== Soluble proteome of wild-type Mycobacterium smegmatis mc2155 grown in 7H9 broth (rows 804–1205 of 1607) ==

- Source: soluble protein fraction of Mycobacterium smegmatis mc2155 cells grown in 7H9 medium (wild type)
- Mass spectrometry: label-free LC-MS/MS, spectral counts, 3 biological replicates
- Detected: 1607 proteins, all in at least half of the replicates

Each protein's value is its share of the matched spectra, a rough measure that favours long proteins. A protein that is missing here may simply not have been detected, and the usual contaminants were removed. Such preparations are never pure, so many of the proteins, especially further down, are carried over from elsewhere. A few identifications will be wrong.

- topoN – Topoisomerase subunit TopoN  270 ppm
- MSMEI_4806 – Corrinoid adenosyltransferase  270 ppm
- MSMEG_0261 – P40 protein  270 ppm
- hisH – Imidazole glycerol phosphate synthase subunit HisH  270 ppm
- MSMEI_5442 – Thiamine pyrophosphate enzyme-like TPP binding protein  270 ppm
- pafA – Pup--protein ligase  270 ppm
- MSMEG_4826 – Acyl-CoA dehydrogenase  270 ppm
- carA – Carbamoyl phosphate synthase small chain  270 ppm
- MSMEI_4027 – Isochorismatase hydrolase  270 ppm
- MSMEI_5679 – Glutathione peroxidase  270 ppm
- argH – Argininosuccinate lyase  270 ppm
- MSMEI_0702 – nitric oxide dioxygenase  270 ppm
- hisB – Imidazoleglycerol-phosphate dehydratase  270 ppm
- MSMEG_4064 – Zinc-binding alcohol dehydrogenase  270 ppm
- gabT – (S)-3-amino-2-methylpropionate transaminase  270 ppm
- MSMEI_6052 – Catalase  270 ppm
- MSMEI_5120 – Steroid Delta-isomerase  270 ppm
- mbtM – Medium/long-chain-fatty-acid--[acyl-carrier-protein] ligase MbtM  270 ppm
- MSMEI_5851 – Short-chain dehydrogenase/reductase SDR  270 ppm
- MSMEG_0502 – Glucosidase  270 ppm
- MSMEG_0369 – DUF4194 domain-containing protein  260 ppm
- kshB – 3-ketosteroid-9-alpha-monooxygenase, ferredoxin reductase component  260 ppm
- purT – Formate-dependent phosphoribosylglycinamide formyltransferase  260 ppm
- MSMEG_3768 – Macrolide-transport ATP-binding protein abc transporter  260 ppm
- echA17 – Probable enoyl-CoA hydratase EchA17  260 ppm
- MSMEI_2826 – SnoaL-like domain-containing protein  260 ppm
- MSMEG_2029 – 3-ketoacyl-ACP/CoA redutase  260 ppm
- dnaJ2 – Chaperone protein DnaJ  260 ppm
- MSMEI_3028 – O-ureido-D-serine cyclo-ligase  260 ppm
- MSMEG_0422 – Transferase  260 ppm
- MSMEI_0086 – Phosphoenolpyruvate-protein phosphotransferase  260 ppm
- MSMEG_5087 – Cytokinin riboside 5'-monophosphate phosphoribohydrolase  260 ppm
- MSMEI_6426 – NADH:flavin oxidoreductase/nadh oxidase  260 ppm
- regX3 – Sensory transduction protein RegX3  260 ppm
- MSMEI_2458 – Oxidoreductase  260 ppm
- MSMEG_0146 – Mosc domain protein  260 ppm
- MSMEG_0859 – Transcriptional regulator, TetR family protein  260 ppm
- MSMEG_5191 – Siderophore binding protein  260 ppm
- aspC – Alanine aminotransferase  260 ppm
- ribH – 6,7-dimethyl-8-ribityllumazine synthase  260 ppm
- MSMEI_4791 – Thioredoxin  260 ppm
- MSMEG_2690 – DNA translocase FtsK  260 ppm
- MSMEG_6219 – ATPase family protein associated with various cellular activities (AAA)  260 ppm
- MSMEI_2944 – Zinc-ribbon domain-containing protein  260 ppm
- MSMEI_1739 – Short-chain dehydrogenase/reductase SDR  250 ppm
- MSMEI_6031 – Endoribonuclease L-PSP family  250 ppm
- MSMEG_6352 – DUF4334 domain-containing protein  250 ppm
- MSMEG_4116 – 3-hydroxybutyryl-CoA dehydrogenase  250 ppm
- MSMEG_3238 – Sulfurtransferase  250 ppm
- MSMEI_4257 – Short-chain dehydrogenase/reductase SDR  250 ppm
- orn – Oligoribonuclease  250 ppm
- mutT3 – Mutator protein MutT3 (MutT/nudix family)  250 ppm
- MSMEI_0952 – Aminotransferase class V  250 ppm
- iscS – cysteine desulfurase  250 ppm
- A0QV36 – SnoaL-like domain-containing protein  250 ppm
- MSMEI_4292 – Isochorismatase hydrolase  250 ppm
- MSMEI_3487 – EthD domain-containing protein  250 ppm
- MSMEG_5695 – Glutathione S-transferase  250 ppm
- MSMEG_0048 – Pyridoxamine 5'-phosphate oxidase family protein  250 ppm
- MSMEG_5536 – Intracellular chorismate mutase  250 ppm
- MSMEG_4401 – Phosphonoacetaldehyde hydrolase  250 ppm
- derI2 – D-erythrulose-4-phosphate isomerase 2  250 ppm
- MSMEI_6314 – NADH/flavin oxidoreductase  250 ppm
- MSMEI_2439 – Uncharacterized protein  250 ppm
- MSMEG_6321 – Glycerol dehydratase large subunit  250 ppm
- A0R3Q0 – protein-glutamate O-methyltransferase  250 ppm
- MSMEG_3618 – Alanine and proline-rich secreted protein Apa  240 ppm
- MSMEG_3308 – Universal stress protein family protein, putative  240 ppm
- rpsD – Small ribosomal subunit protein uS4  240 ppm
- proB – Glutamate 5-kinase  240 ppm
- pup – Prokaryotic ubiquitin-like protein Pup  240 ppm
- MSMEI_1318 – DinB superfamily protein  240 ppm
- MSMEI_1046 – HAD-superfamily hydrolase subfamily IA, variant 3  240 ppm
- panC – Pantothenate synthetase  240 ppm
- MSMEI_2075 – phosphoenolpyruvate--glycerone phosphotransferase  240 ppm
- MSMEI_0076 – Uncharacterized protein  240 ppm
- MSMEG_2941 – NAD dependent epimerase/dehydratase family protein  240 ppm
- A0R713 – Lactoylglutathione lyase  240 ppm
- MSMEG_1803 – RsbW protein  240 ppm
- MSMEG_6317 – Lipolytic enzyme, G-D-S-L  240 ppm
- MSMEI_6033 – Anion-transporting ATPase  240 ppm
- MSMEG_0361 – beta-N-acetylhexosaminidase  240 ppm
- MSMEI_2858 – Histidine triad (HIT) protein  240 ppm
- mftD – Pre-mycofactocin synthase  230 ppm
- lerK – L-erythrulose 1-kinase  230 ppm
- thyX – Flavin-dependent thymidylate synthase  230 ppm
- MSMEG_6519 – Pyridoxamine 5'-phosphate oxidase family protein  230 ppm
- thiE – Thiamine-phosphate synthase  230 ppm
- MSMEG_2744 – Thymidylate synthase  230 ppm
- MSMEG_1794 – Dehydrogenase  230 ppm
- MSMEG_2205 – Acyl-CoA dehydrogenase  230 ppm
- MSMEG_4716 – biotin carboxylase  230 ppm
- MSMEG_0582 – Succinic semialdehyde dehydrogenase  230 ppm
- MSMEG_2007 – HpcE protein  230 ppm
- MSMEG_5590 – Putative glutamate--cysteine ligase 2-3  230 ppm
- MSMEG_1479 – Putative S-adenosyl-L-methionine-dependent methyltransferase MSMEG_1479/MSMEI_1443  230 ppm
- MSMEI_4794 – Methylmalonyl CoA epimerase  230 ppm
- MSMEG_4308 – Tyrosine-protein kinase PtkA  230 ppm
- ectB – Diaminobutyrate--2-oxoglutarate transaminase  230 ppm
- MSMEG_6753 – Oxidoreductase, short chain dehydrogenase/reductase family protein  220 ppm
- MSMEG_4254 – Acyl-CoA synthetase  220 ppm
- mmaA2 – Mycolic acid synthase  220 ppm
- fbpA – Secreted antigen 85-A FbpA  220 ppm
- MSMEG_1243 – DUF4007 domain-containing protein  220 ppm
- MSMEI_4780 – CysO-cysteine peptidase  220 ppm
- pbpB – Penicillin-binding protein PbpB  220 ppm
- MSMEI_2585 – 4-phosphopantetheinyl transferase  220 ppm
- A0QTQ3 – isochorismate synthase  220 ppm
- MSMEI_3570 – Fumarate reductase/succinate dehydrogenase  220 ppm
- cpfC – Coproporphyrin III ferrochelatase  220 ppm
- MSMEG_3040 – Beta-lactamase  220 ppm
- MSMEI_3985 – Dibenzothiophene monooxygenase  220 ppm
- MSMEG_0035 – FHA domain protein  220 ppm
- MSMEG_3094 – Oxidoreductase, zinc-binding dehydrogenase family protein  220 ppm
- MSMEG_0614 – Putative S-adenosyl-L-methionine-dependent methyltransferase MSMEG_0614/MSMEI_0598  220 ppm
- hemY – Coproporphyrinogen III oxidase  220 ppm
- MSMEG_2695 – 35 kDa protein  220 ppm
- trmD – tRNA (guanine-N(1)-)-methyltransferase  220 ppm
- fadD14 – Long-chain-fatty-acid--CoA ligase FadD13  210 ppm
- MSMEI_6550 – NAD(+) synthase  210 ppm
- hisF – Imidazole glycerol phosphate synthase subunit HisF  210 ppm
- MSMEG_5287 – Dehydrogenase  210 ppm
- pyrR – Bifunctional protein PyrR  210 ppm
- rpsR2 – Small ribosomal subunit protein bS18B  210 ppm
- suhB – inositol-phosphate phosphatase  210 ppm
- MSMEG_6597 – Hydrolase of the alpha/beta superfamily protein  210 ppm
- MSMEI_0752 – Rhodanese domain protein  210 ppm
- MSMEG_5728 – Polysaccharide deacetylase family protein  210 ppm
- MSMEI_2025 – Acyl-CoA dehydrogenase  210 ppm
- MSMEI_5565 – Pyridoxamine 5'-phosphate oxidase-related, FMN-binding protein  210 ppm
- MSMEG_2597 – Aldehyde dehydrogenase  210 ppm
- MSMEG_1061 – Phosphohydrolase  210 ppm
- MSMEI_2855 – Acyl-coenzyme A thioesterase THEM4  210 ppm
- MSMEG_5592 – Luciferase-like domain-containing protein  210 ppm
- MSMEI_2315 – Flavodoxin/nitric oxide synthase  210 ppm
- rnc – Ribonuclease 3  210 ppm
- MSMEI_3002 – Putative gluconeogenesis factor  200 ppm
- MSMEI_4723 – Transcriptional regulator, TetR family  200 ppm
- MSMEI_5841 – Coa-transferase (Alpha subunit)  200 ppm
- MSMEI_6573 – Isoflavone reductase  200 ppm
- MSMEI_6404 – Acyl-CoA:diacylglycerol acyltransferase  200 ppm
- MSMEI_0163 – GntR-family transcriptional regulator  200 ppm
- rmlC – dTDP-4-dehydrorhamnose 3,5-epimerase  200 ppm
- echA20 – Enoyl-CoA hydratase/isomerase  200 ppm
- cysQ – 3'(2'),5-bisphosphonucleoside 3'(2')-phosphohydrolase  200 ppm
- rbfA – Ribosome-binding factor A  200 ppm
- MSMEI_6470 – Methylenetetrahydrofolate reductase  200 ppm
- MSMEI_1999 – Xenobiotic compound monooxygenase, DszA family  200 ppm
- MSMEG_1492 – Transcriptional regulator, MarR family protein  200 ppm
- obg – GTPase Obg  200 ppm
- MSMEG_6373 – 3-keto-5-aminohexanoate cleavage enzyme  200 ppm
- phoU – Phosphate-specific transport system accessory protein PhoU  200 ppm
- MSMEI_6313 – Pyridoxamine 5'-phosphate oxidase-related FMN-binding protein  200 ppm
- bfr – Bacterioferritin  200 ppm
- MSMEG_3000 – Metallopeptidase, zinc binding  200 ppm
- MSMEG_4302 – Adenylate cyclase, putative  200 ppm
- ansA – asparaginase  200 ppm
- MSMEI_6726 – Transcriptional regulator, MarR family  200 ppm
- rplK – Large ribosomal subunit protein uL11  200 ppm
- MSMEG_3783 – Acyl-CoA dehydrogenase  200 ppm
- MSMEG_5790 – Uncharacterized protein MSMEG_5790/MSMEI_5637  200 ppm
- MSMEG_4115 – 3-hydroxybutyryl-CoA dehydrogenase  200 ppm
- MSMEI_0652 – FAD-dependent pyridine nucleotide-disulfide oxidoreductase  200 ppm
- dxr – 1-deoxy-D-xylulose 5-phosphate reductoisomerase  200 ppm
- coaA – Pantothenate kinase  200 ppm
- MSMEI_6399 – Propionyl-CoA carboxylase  200 ppm
- MSMEG_4971 – Probable nitronate monooxygenase  200 ppm
- MSMEG_4221 – Purine nucleoside phosphorylase  200 ppm
- MSMEG_2727 – Glutamate binding protein  200 ppm
- fadE9 – Acyl-CoA dehydrogenase  190 ppm
- MSMEI_6103 – Transcriptional regulator, XRE family  190 ppm
- MSMEG_5866 – alcohol dehydrogenase  190 ppm
- MSMEG_0220 – Monoacylglycerol lipase  190 ppm
- coaE – Dephospho-CoA kinase  190 ppm
- MSMEI_3047 – SUF system FeS assembly protein  190 ppm
- MSMEG_6791 – 3-hydroxybutyryl-CoA dehydrogenase  190 ppm
- MSMEI_3296 – Beta-lactamase-like protein  190 ppm
- trpG – Anthranilate synthase component II trpG  190 ppm
- MSMEG_3483 – Mosc domain protein  190 ppm
- MSMEG_2073 – CAIB/BAIF family protein  190 ppm
- saeA – Putative ESX-1 scaffolding and assembly protein SaeA  190 ppm
- ispH1 – 4-hydroxy-3-methylbut-2-enyl diphosphate reductase  190 ppm
- MSMEI_2300 – 4-coumarate CoA ligase  190 ppm
- MSMEG_2614 – ElaA protein  190 ppm
- MSMEI_1964 – Stress responsive A/B barrel domain protein  190 ppm
- MSMEG_3942 – Adenylate kinase  190 ppm
- gmk – Guanylate kinase  190 ppm
- MSMEG_6574 – Peroxynitrite isomerase 1  190 ppm
- MSMEG_5687 – 23s ribosomal RNA methyltransferase  190 ppm
- metXA – Homoserine O-acetyltransferase  190 ppm
- MSMEG_0415 – NADH-fmn oxidoreductase  180 ppm
- MSMEG_4199 – Phospholipid-binding protein, PBP family  180 ppm
- rplW – Large ribosomal subunit protein uL23  180 ppm
- rmt4 – Rmt4  180 ppm
- MSMEI_2476 – Short-chain dehydrogenase/reductase SDR  180 ppm
- birA – biotin--[biotin carboxyl-carrier protein] ligase  180 ppm
- MSMEI_2437 – amidase  180 ppm
- MSMEG_0743 – Xanthine dehydrogenase  180 ppm
- MSMEI_2720 – GCN5-related N-acetyltransferase  180 ppm
- MSMEG_0938 – DUF3109 family protein  180 ppm
- MSMEG_4342 – Metallo-beta-lactamase family protein  180 ppm
- MSMEG_5068 – Iron-sulfur cluster carrier protein  180 ppm
- MSMEG_1937 – Probable adenylyltransferase/sulfurtransferase MoeZ  180 ppm
- ureG – Urease accessory protein UreG  180 ppm
- MSMEI_4820 – L-threonylcarbamoyladenylate synthase  180 ppm
- A0R689 – Thioesterase domain-containing protein  180 ppm
- purN – Phosphoribosylglycinamide formyltransferase  180 ppm
- MSMEG_1763 – Leucine-responsive regulatory protein  170 ppm
- MSMEI_0629 – GH16 domain-containing protein  170 ppm
- panE – 2-dehydropantoate 2-reductase  170 ppm
- MSMEI_3790 – F420H(2)-dependent biliverdin reductase  170 ppm
- MSMEG3192 – Putative maltooligosyltrehalose synthase  170 ppm
- MSMEG_5048 – EcsC protein family protein  170 ppm
- pyrF – Orotidine 5'-phosphate decarboxylase  170 ppm
- fbiB – Bifunctional F420 biosynthesis protein FbiB  170 ppm
- MSMEG_5486 – Peptidase S1 and S6, chymotrypsin/Hap  170 ppm
- MSMEG_1894 – Short chain dehydrogenase  170 ppm
- MSMEG_0877 – Dihydrodipicolinate synthase  170 ppm
- dprE1 – Decaprenylphosphoryl-beta-D-ribose oxidase  170 ppm
- cds1 – L-cysteine desulfhydrase Cds1  170 ppm
- MSMEI_5183 – dUTPase  170 ppm
- ribF – Riboflavin biosynthesis protein  170 ppm
- MSMEG_2598 – Short chain dehydrogenase  170 ppm
- MSMEG_2359 – Methionine synthase, vitamin-B12 independent  170 ppm
- panB – 3-methyl-2-oxobutanoate hydroxymethyltransferase  170 ppm
- MSMEG_2117 – Beta-glucoside-specific EII permease  170 ppm
- MSMEI_3798 – Transcriptional regulator-like protein  170 ppm
- MSMEG_3468 – AMP-binding enzyme  170 ppm
- MSMEI_5743 – Short-chain dehydrogenase/reductase SDR  170 ppm
- MSMEG_3515 – 3-alpha-(Or 20-beta)-hydroxysteroid dehydrogenase  170 ppm
- MSMEG_2072 – 3-hydroxy-3-methylglutaryl-CoA lyase  170 ppm
- MSMEG_5906 – Acyl-CoA dehydrogenase  170 ppm
- pcaG – Protocatechuate 3,4-dioxygenase, alpha subunit  170 ppm
- MSMEG_5774 – tRNA-dihydrouridine synthase  170 ppm
- lexA – LexA repressor  170 ppm
- hybC – Hydrogenase-2, large subunit  160 ppm
- MSMEI_4900 – Histidine triad (HIT) protein  160 ppm
- mprA – Response regulator MprA  160 ppm
- ethA – FAD-containing monooxygenase EthA  160 ppm
- MSMEI_4295 – Mucin  160 ppm
- MSMEI_3434 – Uncharacterized protein  160 ppm
- MSMEG_6750 – EvbL  160 ppm
- echA3 – Enoyl-CoA hydratase EchA3  160 ppm
- MSMEI_4260 – UspA  160 ppm
- sigH – ECF RNA polymerase sigma factor SigH  160 ppm
- MSMEI_5464 – DUF985 domain-containing protein  160 ppm
- MSMEG_4242 – Transcriptional regulatory protein  160 ppm
- acpS – Holo-[acyl-carrier-protein] synthase  160 ppm
- MSMEI_0999 – Transcriptional regulator, TetR family  160 ppm
- MSMEG_1823 – TIGR03089 family protein  160 ppm
- MSMEI_2120 – GntR-family transcriptional regulator  160 ppm
- MSMEG_5863 – Cytochrome P450 51  160 ppm
- MSMEI_4206 – GTP cyclohydrolase 1 type 2 homolog  160 ppm
- MSMEG_6906 – Hydrolase  160 ppm
- lepA – Elongation factor 4  160 ppm
- MSMEI_6051 – Hemerythrin HHE cation binding region  160 ppm
- truB – tRNA pseudouridine synthase B  160 ppm
- rpsQ – Small ribosomal subunit protein uS17  160 ppm
- MSMEI_0093 – Short-chain dehydrogenase/reductase SDR  160 ppm
- MSMEG_0889 – Aldehyde dehydrogenase  160 ppm
- MSMEI_6246 – Conserved membrane protein  160 ppm
- MSMEG_1952 – ATP-dependent DNA helicase UvrD2  160 ppm
- MSMEI_4569 – Cytosine deaminase  160 ppm
- MSMEG_1131 – Tryptophan-rich sensory protein  160 ppm
- MSMEG_5523 – Peptidase  160 ppm
- hspX – Heat shock protein hspX  160 ppm, detected in 2 of 3
- mtnP – S-methyl-5'-thioadenosine phosphorylase  150 ppm
- MSMEI_2718 – Bifunctional enzyme riboflavin biosynthesis protein ribD: diaminohydroxyphosphoribosylaminopyrimidine deaminase + 5-amino-6-(5-phosphoribosylamino)uracil reductase  150 ppm
- MSMEG_0269 – 3-oxoacyl-[acyl-carrier-protein] reductase  150 ppm
- MSMEI_1008 – YCII-related protein  150 ppm
- rplN – Large ribosomal subunit protein uL14  150 ppm
- MSMEI_1024 – Hexapeptide transferase family protein  150 ppm
- MSMEG_2426 – Nitrogen regulatory protein P-II  150 ppm
- MSMEI_0876 – Four-carbon acid sugar kinase family protein  150 ppm
- MSMEG_0683 – SnoaL-like domain-containing protein  150 ppm
- MSMEG_3602 – Ribose transport ATP-binding protein RbsA  150 ppm
- impA – Inositol-1-monophosphatase ImpA  150 ppm
- MSMEI_4568 – 2OG-Fe(II) oxygenase  150 ppm
- rpmG1 – Large ribosomal subunit protein bL33A  150 ppm
- MSMEI_1991 – Oxidoreductase/luciferase-like protein  150 ppm
- MSMEG_2048 – Alcohol dehydrogenase  150 ppm
- MSMEG_3240 – DNA-binding response regulator, LuxR family protein  150 ppm
- trxA – Thioredoxin  150 ppm
- MSMEI_2929 – Hemerythrin HHE cation binding domain protein  150 ppm
- MSMEI_3074 – SPFH domain/band 7 family protein  150 ppm
- cobL – Precorrin-6Y C5,15-methyltransferase CobL  150 ppm
- MSMEG_3470 – NAD-dependent epimerase/dehydratase  150 ppm
- MSMEG_0887 – Chorismate synthase  150 ppm
- fadE3 – Acyl-CoA dehydrogenase FadE3  150 ppm
- rimI – Ribosomal-protein-alanine acetyltransferase  150 ppm
- MSMEG_2198 – ThiF family protein  150 ppm
- MSMEI_2542 – 3-oxoadipate enol-lactone hydrolase/4-carboxymuconolactone decarboxylase  150 ppm
- MSMEG_0049 – Pirin domain protein  150 ppm
- MSMEI_2469 – D-isomer specific 2-hydroxyacid dehydrogenase NAD-binding protein  150 ppm
- MSMEG_4553 – GAF domain, putative  150 ppm
- MSMEI_6034 – Anion-transporting ATPase  150 ppm
- MSMEG_5594 – Ferredoxin-dependent glutamate synthase  150 ppm
- MSMEG_0464 – pyridoxal kinase  150 ppm
- dnaB – Replicative DNA helicase  150 ppm
- MSMEG5533 – Luciferase-like domain-containing protein  150 ppm
- MSMEG_0368 – Alanine and proline rich protein  150 ppm
- rplJ – Large ribosomal subunit protein uL10  150 ppm
- bioA – Adenosylmethionine-8-amino-7-oxononanoate aminotransferase  140 ppm
- MSMEI_1908 – IF2 family translation initiation factor  140 ppm, detected in 2 of 3
- MSMEI_3512 – Ferredoxin reductase  140 ppm, detected in 2 of 3
- dut – Deoxyuridine 5'-triphosphate nucleotidohydrolase  140 ppm
- MSMEG_2553 – Transcriptional regulator, TetR family protein  140 ppm
- MSMEG_5430 – Retinol dehydrogenase 13  140 ppm
- ispE – 4-diphosphocytidyl-2-C-methyl-D-erythritol kinase  140 ppm
- MSMEG_3609 – Hydride transferase 1  140 ppm
- MSMEI_2622 – Short-chain dehydrogenase/reductase SDR  140 ppm
- MSMEI_4015 – 1,4-Dihydroxy-2-naphthoate synthase  140 ppm
- MSMEI_2623 – Antibiotic biosynthesis monooxygenase  140 ppm
- MSMEG_2539 – Thiopurine S-methyltransferase (Tpmt) superfamily protein  140 ppm
- glpQ1 – Glycerophosphoryl diester phosphodiesterase  140 ppm
- MSMEI_3524 – Acetyl-CoA acetyltransferase  140 ppm
- moeA1 – Molybdopterin molybdenumtransferase  140 ppm
- ribE – Riboflavin synthase  140 ppm
- MSMEG_6126 – D-isomer specific 2-hydroxyacid dehydrogenase  140 ppm
- MSMEI_1718 – Short-chain dehydrogenase/reductase SDR  140 ppm
- MSMEI_0591 – Glyoxalase/bleomycin resistance protein/dioxygenase  140 ppm
- MSMEG_3379 – 2-deoxy-D-gluconate 3-dehydrogenase  140 ppm
- hisI – Phosphoribosyl-AMP cyclohydrolase  140 ppm
- MSMEI_1507 – Protein glcG  140 ppm
- MSMEG_0863 – Short chain dehydrogenase  140 ppm
- MSMEI_5199 – Beta-1,3-glucanase  140 ppm
- topoM – Topoisomerase subunit TopoM  140 ppm
- eda – 2-dehydro-3-deoxy-phosphogluconate aldolase  140 ppm
- esxA – ESAT-6-like protein EsxA  140 ppm
- MSMEG_4832 – Acyl-[acyl-carrier-protein] dehydrogenase MbtN  140 ppm
- MSMEI_0277 – NAD(P)H dehydrogenase (Quinone)  130 ppm
- MSMEG_4251 – Cyclase/dehydrase  130 ppm
- MSMEG_6425 – Rhodanese-like domain protein  130 ppm
- MSMEI_4024 – 6-phosphogluconate dehydrogenase NAD-binding (3-hydroxyisobutyrate dehydrogenase)  130 ppm
- MSMEG_6283 – Delta(24)-sterol reductase  130 ppm
- MSMEI_3177 – Thioesterase-like superfamily protein  130 ppm
- MSMEI_1554 – Enoyl-CoA hydratase domain-containing protein 3, mitochondrial  130 ppm
- nagA – N-acetylglucosamine-6-phosphate deacetylase  130 ppm
- MSMEG_6687 – Aldehyde dehydrogenase, thermostable  130 ppm
- MSMEG_1926 – Phosphoglycerate mutase family protein  130 ppm
- MSMEG_4118 – Acyl-CoA dehydrogenase  130 ppm
- ksgA – Ribosomal RNA small subunit methyltransferase A  130 ppm
- MSMEG_2224 – acetyl-CoA C-acyltransferase  130 ppm
- MSMEI_1081 – Aconitate hydratase  130 ppm
- cobK – Precorrin-6x reductase  130 ppm
- MSMEI_0208 – Pirin-like protein  130 ppm
- MSMEG_6041 – Acyl-CoA dehydrogenase  130 ppm
- MSMEG_5006 – Phosphohistidine phosphatase  130 ppm, detected in 2 of 3
- MSMEG_0309 – aldehyde dehydrogenase (NAD(+))  130 ppm
- A0R6Z9 – Oxidoreductase YdbC  130 ppm
- folE – GTP cyclohydrolase 1  130 ppm
- MSMEG_1336 – nitric oxide dioxygenase  130 ppm
- MSMEI_0126 – Cyclase/dehydrase  130 ppm
- MSMEG_6747 – Oxidoreductase  130 ppm
- nagB – Glucosamine-6-phosphate deaminase  130 ppm
- MSMEI_4477 – Rhodanese-like protein  120 ppm
- rplU – Large ribosomal subunit protein bL21  120 ppm
- bpa – Bacterial proteasome activator  120 ppm
- MSMEI_0053 – Conserved hypothetical alanine rich protein  120 ppm
- xseA – Exodeoxyribonuclease 7 large subunit  120 ppm
- MSMEG_0692 – Molecular chaperone  120 ppm
- MSMEI_5061 – Beta-Ig-H3/fasciclin  120 ppm
- MSMEG_1322 – ErfK/YbiS/YcfS/YnhG family protein  120 ppm
- MSMEI_3723 – Acyl-CoA thioesterase  120 ppm
- MSMEG_6585 – Acyl-CoA dehydrogenase  120 ppm
- secY – Protein translocase subunit SecY  120 ppm
- MSMEI_0294 – Glycolate oxidase FAD-linked subunit  120 ppm
- MSMEG_3741 – Transcriptional regulator  120 ppm
- bluB – Cob(II)yrinic acid a,c-diamide reductase  120 ppm
- MSMEI_0424 – Urea amidolyase related protein  120 ppm
- MSMEG_2467 – Transketolase, central region  120 ppm
- ftsY – Signal recognition particle receptor FtsY  120 ppm
- MSMEI_5369 – Acetyl-CoA acetyltransferase  120 ppm
- MSMEI_3216 – Short-chain dehydrogenase/reductase SDR  120 ppm, detected in 2 of 3
- MSMEG_2433 – D-alanyl-D-alanine carboxypeptidase  110 ppm
- MSMEG_2763 – dUTPase  110 ppm
- MSMEG_2019 – Short-chain dehydrogenase/reductase SDR  110 ppm
- A0QTT5 – Hydrolase  110 ppm
- MSMEG_3980 – Transcriptional regulator, GntR family protein  110 ppm
- MSMEG_2768 – OB-fold nucleic acid binding domain protein  110 ppm
- sdaA – L-serine dehydratase  110 ppm
- clpX – ATP-dependent Clp protease ATP-binding subunit ClpX  110 ppm
- MSMEI_5361 – non-specific serine/threonine protein kinase  110 ppm
- mpg1 – Nucleotidyl transferase  110 ppm
- MSMEI_3698 – Amino acid aldolase or racemase-like protein (D-serine dehydratase)  110 ppm
- khpA – RNA-binding protein KhpA  110 ppm
- MSMEI_0236 – Conserved hypothetical membrane protein  110 ppm
- dcd – dCTP deaminase, dUMP-forming  110 ppm
- MSMEG_0819 – N-carbamoyl-L-amino acid amidohydrolase  110 ppm
- MSMEI_4597 – MaoC-like dehydratase  110 ppm
- MSMEG_4906 – ThiS family protein  110 ppm
- MSMEI_6680 – Class II aldolase/adducin  110 ppm
- MSMEG_4833 – Acyl-CoA dehydrogenase  110 ppm
- MSMEG_5004 – Nuclease SbcCD subunit D  110 ppm
- MSMEG_0212 – Lyase  110 ppm
- MSMEG_0934 – Histidine kinase  110 ppm
- MSMEI_2303 – Amino acid-binding ACT  110 ppm
- cobA – Cob(I)alamin adenosyltransferase  110 ppm
- MSMEI_6380 – Enoyl-CoA hydratase/isomerase  110 ppm
- MSMEG_4117 – 2-deoxy-D-gluconate 3-dehydrogenase  110 ppm
- ruvA – Holliday junction branch migration complex subunit RuvA  110 ppm
- MSMEI_1700 – Enoyl-CoA hydratase/isomerase  110 ppm